**NAA50, N-alpha-acetyltransferase 50 in Bos taurus**

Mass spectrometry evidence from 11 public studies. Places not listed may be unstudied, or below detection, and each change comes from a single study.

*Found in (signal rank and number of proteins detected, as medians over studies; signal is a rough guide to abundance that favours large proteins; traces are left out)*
- soft palate epithelial cells (Bos taurus with Foot-and-mouth disease virus) [rank 430 of 2400 (1 study)]
- MDBK cells [rank 830 of 3100 (1 study)]
- MDBK cells (Bos taurus with Caprine alphaherpesvirus 1) [rank 840 of 3100 (1 study)]
- myoblasts [rank 1100 of 4800 (1 study)]
- blastocyst [rank 1000 of 2300 (1 study)]
- submandibular gland [rank 1500 of 3100 (1 study)]
- rumen epithelium [rank 1700 of 3000 (1 study)]
- kidney [rank 2800 of 5200 (1 study)]
- granulosa cells [rank 2600 of 4100 (1 study)]
- testis [rank 2700 of 4400 (1 study)]
- anterior pituitary [rank 2500 of 3800 (1 study)]
- arcuate nucleus [rank 2800 of 4300 (1 study)]

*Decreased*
- primary bovine myoblast lines derived from skeletal muscle and expanded in culture | conventional differentiation medium vs undifferentiated myoblasts in myoblast medium | 1.9× (n=2)